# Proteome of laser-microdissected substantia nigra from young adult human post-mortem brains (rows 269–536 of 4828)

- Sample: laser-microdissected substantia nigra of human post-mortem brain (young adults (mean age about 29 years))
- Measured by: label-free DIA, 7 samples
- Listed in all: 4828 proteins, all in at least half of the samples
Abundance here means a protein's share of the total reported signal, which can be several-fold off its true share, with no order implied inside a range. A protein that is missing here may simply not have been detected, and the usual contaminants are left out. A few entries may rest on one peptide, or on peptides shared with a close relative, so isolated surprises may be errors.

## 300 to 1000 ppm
- ACOT13, Acyl-coenzyme A thioesterase 13
- ACOT7, Cytosolic acyl coenzyme A thioester hydrolase
- ACTR1A, Alpha-centractin
- ACTR3, Actin-related protein 3
- AK3, GTP:AMP phosphotransferase AK3, mitochondrial
- AK5, Adenylate kinase isoenzyme 5
- AMPH, Amphiphysin
- ANKFY1, Rabankyrin-5
- ANXA2, Annexin A2
- AP2B1, AP-2 complex subunit beta
- ARPC4, Actin-related protein 2/3 complex subunit 4
- ASRGL1, Isoaspartyl peptidase/L-asparaginase
- ATIC, Bifunctional purine biosynthesis protein ATIC
- ATP2B1, Plasma membrane calcium-transporting ATPase 1
- ATP2B2, Calcium-transporting ATPase
- ATP5F1C, ATP synthase F(1) complex subunit gamma, mitochondrial
- ATP5F1E, ATP synthase F(1) complex subunit epsilon, mitochondrial
- ATP5PB, ATP synthase peripheral stalk subunit b, mitochondrial
- B4DLN1, cDNA FLJ60124, highly similar to Mitochondrial dicarboxylate carrier
- CADM3, Cell adhesion molecule 3
- CAMK2B, Calcium/calmodulin-dependent protein kinase type II subunit beta
- CAND1, Cullin-associated NEDD8-dissociated protein 1
- CAPZA2, F-actin-capping protein subunit alpha-2
- CCT3, T-complex protein 1 subunit gamma
- CCT4, T-complex protein 1 subunit delta
- CCT6B, T-complex protein 1 subunit zeta-2
- CCT8, T-complex protein 1 subunit theta
- CDC42, Cell division control protein 42 homolog
- CFL2, Cofilin-2
- CHCHD3, MICOS complex subunit MIC19
- CLDN11, Claudin-11
- CLTB, Clathrin light chain B
- COL4A2, Collagen alpha-2(IV) chain
- CPE, Carboxypeptidase E
- CPQ, Carboxypeptidase Q
- CRYAB, Alpha-crystallin B chain
- CTSB, Cathepsin B
- CYFIP1, Cytoplasmic FMR1-interacting protein 1
- CYFIP2, Cytoplasmic FMR1-interacting protein 2
- DDAH1, N(G),N(G)-dimethylarginine dimethylaminohydrolase 1
- ECHS1, Enoyl-CoA hydratase, mitochondrial
- EEF2, Elongation factor 2
- EIF2A, Eukaryotic translation initiation factor 2A
- EIF4A1, Eukaryotic initiation factor 4A-I
- EPB41L1, Band 4.1-like protein 1
- EPB41L3, Band 4.1-like protein 3
- EPHX1, Epoxide hydrolase 1
- ERP29, Endoplasmic reticulum resident protein 29
- ETFB, Electron transfer flavoprotein subunit beta
- FHL1, Four and a half LIM domains protein 1
- FKBP1A, Peptidyl-prolyl cis-trans isomerase FKBP1A
- GJA1, Gap junction alpha-1 protein
- GNA11, Guanine nucleotide-binding protein subunit alpha-11
- GNAS, Guanine nucleotide-binding protein G(s) subunit alpha isoforms short
- GPM6B, Neuronal membrane glycoprotein M6-b
- GSN, Macrophage-capping protein
- GSTM2, Glutathione S-transferase Mu 2
- GSTO1, Glutathione S-transferase omega-1
- HADHA, Trifunctional enzyme subunit alpha, mitochondrial
- HNRNPA2B1, Heterogeneous nuclear ribonucleoproteins A2/B1
- HRAS, GTPase HRas
- HSPA12A, Heat shock 70 kDa protein 12A
- HSPA1A/HSPA1B, Heat shock 70 kDa protein 1A
- HSPA4, Heat shock 70 kDa protein 4
- HSPA4L, Heat shock 70 kDa protein 4L
- HSPH1, Heat shock protein 105 kDa
- IDH2, Isocitrate dehydrogenase [NADP], mitochondrial
- IMMT, MICOS complex subunit MIC60
- KRAS, KRAS proto-oncogene, GTPase
- L1CAM, Neural cell adhesion molecule L1
- LAMP5, Lysosome-associated membrane glycoprotein 5
- LANCL1, Glutathione S-transferase LANCL1
- LGALS1, Galectin-1
- MAOA, Amine oxidase [flavin-containing] A
- MAP1LC3B2/MAP1LC3B, Microtubule-associated protein 1 light chain 3 beta 2
- MAPT, Microtubule-associated protein tau
- MARCKS, Myristoylated alanine-rich C-kinase substrate
- MTCH2, Mitochondrial carrier homolog 2
- MTHFD1, C-1-tetrahydrofolate synthase, cytoplasmic
- MYDGF, Myeloid-derived growth factor
- MYL6, Myosin light polypeptide 6
- NAPG, Gamma-soluble NSF attachment protein
- NDRG4, Protein NDRG4
- NDUFA10, NADH dehydrogenase [ubiquinone] 1 alpha subcomplex subunit 10, mitochondrial
- NDUFA2, NADH dehydrogenase [ubiquinone] 1 alpha subcomplex subunit 2
- NDUFC2, NADH dehydrogenase [ubiquinone] 1 subunit C2
- NDUFV2, NADH dehydrogenase [ubiquinone] flavoprotein 2, mitochondrial
- NPEPPS, Puromycin-sensitive aminopeptidase
- NPTN, Neuroplastin
- OPA1, Dynamin-like GTPase OPA1, mitochondrial
- OXCT1, Succinyl-CoA:3-ketoacid coenzyme A transferase 1, mitochondrial
- P4HB, Protein disulfide-isomerase
- PACSIN1, Protein kinase C and casein kinase substrate in neurons protein 1
- PAFAH1B1, Platelet-activating factor acetylhydrolase IB subunit beta
- PC, Pyruvate carboxylase, mitochondrial
- PCBP2, Poly(rC)-binding protein 2
- PDE1B, Dual specificity calcium/calmodulin-dependent 3',5'-cyclic nucleotide phosphodiesterase 1B
- PDHA1, Pyruvate dehydrogenase E1 component subunit alpha, somatic form, mitochondrial
- PDHB, Pyruvate dehydrogenase E1 component subunit beta, mitochondrial
- PFN1, Profilin-1
- PHB1, Prohibitin 1
- PHYHIPL, Phytanoyl-CoA hydroxylase-interacting protein-like
- PLEC, Plectin
- PMP2, Myelin P2 protein
- PPP1R1B, Protein phosphatase 1 regulatory subunit 1B
- PPP2CA, Serine/threonine-protein phosphatase 2A catalytic subunit alpha isoform
- PRDX5, Peroxiredoxin-5, mitochondrial
- PRKCG, Protein kinase C gamma type
- PTGES3, Prostaglandin E synthase 3
- PURA, Transcriptional activator protein Pur-alpha
- RAB18, Ras-related protein Rab-18
- RAB2A, Ras-related protein Rab-2A
- RAB5A, Ras-related protein Rab-5A
- RALA, Ras-related protein Ral-A
- RAN, GTP-binding nuclear protein Ran
- RHOB, Rho-related GTP-binding protein RhoB
- RNH1, Ribonuclease inhibitor
- RPL12, Large ribosomal subunit protein uL11
- RPL22, Large ribosomal subunit protein eL22
- RPS16, Small ribosomal subunit protein uS9
- RPS3, Small ribosomal subunit protein uS3
- RPS9, Small ribosomal subunit protein uS4
- RPSA, Small ribosomal subunit protein uS2
- S100A1, Protein S100-A1
- SCCPDH, Saccharopine dehydrogenase-like oxidoreductase
- SDHA, Succinate dehydrogenase [ubiquinone] flavoprotein subunit, mitochondrial
- SDHB, Succinate dehydrogenase [ubiquinone] iron-sulfur subunit, mitochondrial
- SEPTIN11, Septin-11
- SEPTIN7, Septin-7
- SEPTIN8, Septin-8
- SH3BGRL, Adapter SH3BGRL
- SLC4A4, Electrogenic sodium bicarbonate cotransporter 1
- ST13, Hsc70-interacting protein
- STIP1, Stress-induced-phosphoprotein 1
- STMN1, Stathmin
- SUCLG1, Succinate--CoA ligase [ADP/GDP-forming] subunit alpha, mitochondrial
- SUMO3/SUMO2/SUMO4, Small ubiquitin-related modifier 3
- SYT1, Synaptotagmin-1
- TALDO1, Transaldolase
- TF, Serotransferrin
- TMT1A, Thiol S-methyltransferase TMT1A
- TPM3, Tropomyosin alpha-3 chain
- TPPP, Tubulin polymerization-promoting protein
- UBE2N, Ubiquitin-conjugating enzyme E2 N
- UBE2V2, Ubiquitin-conjugating enzyme E2 variant 2
- UQCRB, Cytochrome b-c1 complex subunit 7
- UQCRC2, Cytochrome b-c1 complex subunit 2, mitochondrial
- UQCRFS1, Cytochrome b-c1 complex subunit Rieske, mitochondrial
- VAMP2, Vesicle-associated membrane protein 2
- VCAN, Versican core protein
- VCP, Transitional endoplasmic reticulum ATPase

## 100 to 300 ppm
- A2M, Alpha-2-macroglobulin
- AARS1, Alanine--tRNA ligase, cytoplasmic
- ACAA2, 3-ketoacyl-CoA thiolase, mitochondrial
- ADD2, Beta-adducin
- ADISSP, Adipose-secreted signaling protein
- AHCY, Adenosylhomocysteinase
- AHCYL1, S-adenosylhomocysteine hydrolase-like protein 1
- AK1, Adenylate kinase isoenzyme 1
- ANK2, Ankyrin-2
- AP2S1, AP-2 complex subunit sigma
- APEH, Acylamino-acid-releasing enzyme
- APMAP, Adipocyte plasma membrane-associated protein
- APOD, Apolipoprotein D
- ARL8A, ADP-ribosylation factor-like protein 8A
- ARL8B, ADP-ribosylation factor-like protein 8B
- ATP5IF1, ATPase inhibitor, mitochondrial
- ATP5MG, ATP synthase F(0) complex subunit g, mitochondrial
- ATP5MK, ATP synthase F(0) complex subunit k, mitochondrial
- ATP5PF, ATP synthase peripheral stalk subunit F6, mitochondrial
- BIN1, Myc box-dependent-interacting protein 1
- CADM4, Cell adhesion molecule 4
- CAPN1, Calpain-1 catalytic subunit
- CCT6A, T-complex protein 1 subunit zeta
- CCT7, T-complex protein 1 subunit eta
- CD81, CD81 antigen
- CD9, CD9 antigen
- CDK5, Cyclin-dependent kinase 5
- CKM, Creatine kinase M-type
- COX7A2L, Cytochrome c oxidase subunit 7A2-like, mitochondrial
- CYRIB, CYFIP-related Rac1 interactor B
- DCXR, L-xylulose reductase
- DMTN, Dematin
- DNAJC6, Auxilin
- DPYSL4, Dihydropyrimidinase-related protein 4
- E7ENQ6, NADH dehydrogenase [ubiquinone] 1 alpha subcomplex subunit 13
- EFR3B, Protein EFR3 homolog B
- EIF2S1, Eukaryotic translation initiation factor 2 subunit 1
- EPB41L2, Band 4.1-like protein 2
- ERMN, Ermin
- FABP7, Fatty acid-binding protein, brain
- FN3K, Fructosamine-3-kinase
- GLIPR2, Golgi-associated plant pathogenesis-related protein 1
- GNAI1, Guanine nucleotide-binding protein G(i) subunit alpha-1
- GNAZ, Guanine nucleotide-binding protein G(z) subunit alpha
- GNG7, Guanine nucleotide-binding protein G(I)/G(S)/G(O) subunit gamma-7
- GPI, Glucose-6-phosphate isomerase
- GSS, Glutathione synthetase
- H3-7, Histone H3-7
- HIBADH, 3-hydroxyisobutyrate dehydrogenase, mitochondrial
- HINT1, Adenosine 5'-monophosphoramidase HINT1
- HK3, Hexokinase-3
- HNRNPK, Heterogeneous nuclear ribonucleoprotein K
- HPRT1, Hypoxanthine-guanine phosphoribosyltransferase
- HSD17B10, 3-hydroxyacyl-CoA dehydrogenase type-2
- IDH3B, Isocitrate dehydrogenase [NAD] subunit beta, mitochondrial
- IGKC, Immunoglobulin kappa constant
- KIF21A, Kinesin-like protein KIF21A
- KIF5C, Kinesin heavy chain isoform 5C
- LAP3, Cytosol aminopeptidase
- LMNA, Prelamin-A/C
- LOC400499, Putative uncharacterized protein LOC400499
- LRPPRC, Leucine-rich PPR motif-containing protein, mitochondrial
- MAOB, Amine oxidase [flavin-containing] B
- MAP2K1, Dual specificity mitogen-activated protein kinase kinase 1
- MAPK3, Mitogen-activated protein kinase 3
- MCAT, Malonyl-CoA-acyl carrier protein transacylase, mitochondrial
- MTCL3, Microtubule cross-linking factor 3
- NAPB, Beta-soluble NSF attachment protein
- NARS1, Asparagine--tRNA ligase, cytoplasmic
- NCDN, Neurochondrin
- NDUFB10, NADH dehydrogenase [ubiquinone] 1 beta subcomplex subunit 10
- NDUFB11, NADH dehydrogenase [ubiquinone] 1 beta subcomplex subunit 11, mitochondrial
- NDUFB8, NADH dehydrogenase [ubiquinone] 1 beta subcomplex subunit 8, mitochondrial
- NDUFB9, NADH dehydrogenase [ubiquinone] 1 beta subcomplex subunit 9
- NDUFS3, NADH dehydrogenase [ubiquinone] iron-sulfur protein 3, mitochondrial
- NDUFV1, NADH dehydrogenase [ubiquinone] flavoprotein 1, mitochondrial
- NRCAM, Neuronal cell adhesion molecule
- NTM, Neurotrimin
- OPCML, Opioid-binding protein/cell adhesion molecule
- PCP4, Calmodulin regulator protein PCP4
- PDYN, Proenkephalin-B
- PGD, 6-phosphogluconate dehydrogenase, decarboxylating
- PGM2L1, Glucose 1,6-bisphosphate synthase
- PGM5, Phosphoglucomutase-like protein 5
- PHYHIP, Phytanoyl-CoA hydroxylase-interacting protein
- PITHD1, PITH domain-containing protein 1
- PLPP3, Phospholipid phosphatase 3
- PPP2R2A, Serine/threonine-protein phosphatase 2A 55 kDa regulatory subunit B alpha isoform
- PSMA4, Proteasome subunit alpha type-4
- PSMB6, Proteasome subunit beta type-6
- PTPN11, Tyrosine-protein phosphatase non-receptor type 11
- RACK1, Small ribosomal subunit protein RACK1
- RANBP1, Ran-specific GTPase-activating protein
- RIDA, 2-iminobutanoate/2-iminopropanoate deaminase
- RPL13, Large ribosomal subunit protein eL13
- RPL31, Large ribosomal subunit protein eL31
- RPL7, Large ribosomal subunit protein uL30
- RPL7A, Large ribosomal subunit protein eL8
- RPN1, Dolichyl-diphosphooligosaccharide--protein glycosyltransferase subunit 1
- RPS13, Small ribosomal subunit protein uS15
- RTN1, Reticulon-1
- SIRPA, Tyrosine-protein phosphatase non-receptor type substrate 1
- SLC25A24, Mitochondrial adenyl nucleotide antiporter SLC25A24
- SLFN12L, Schlafen family member 12-like
- STX1A, Syntaxin-1A
- SV2A, Synaptic vesicle glycoprotein 2A
- SVIP, Small VCP/p97-interacting protein
- SYNJ1, Phosphoinositide 5-phosphatase
- TH, Tyrosine 3-monooxygenase
- TLN2, Talin-2
- TMSB4X, Thymosin beta-4
- TRAP1, Heat shock protein 75 kDa, mitochondrial
- UQCRQ, Cytochrome b-c1 complex subunit 8
- USP5, Ubiquitin carboxyl-terminal hydrolase 5
- VGF, Neurosecretory protein VGF
- VPS35, Vacuolar protein sorting-associated protein 35
- YARS1, Tyrosine--tRNA ligase, cytoplasmic